## CUX1 (Homeobox protein cut-like), Canis lupus [F1PM17]

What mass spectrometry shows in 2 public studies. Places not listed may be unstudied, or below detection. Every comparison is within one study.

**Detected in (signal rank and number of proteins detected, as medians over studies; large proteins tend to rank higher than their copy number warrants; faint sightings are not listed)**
- endothelial colony-forming cells — no. 4700 of 7200 (1 study)

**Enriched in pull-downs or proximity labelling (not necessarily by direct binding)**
- claudin 16 pull-down vs GFP alone, in anti-GFP pull-downs from MDCK-C7 cells expressing tagged human claudins or GFP: quantified only in Claudin 16 (n=3)
- claudin 18.2 pull-down vs GFP alone, in anti-GFP pull-downs from MDCK-C7 cells expressing tagged human claudins or GFP: 4.1x (n=4)
- claudin 5 pull-down vs GFP alone, in anti-GFP pull-downs from MDCK-C7 cells expressing tagged human claudins or GFP: 8.4x (n=4)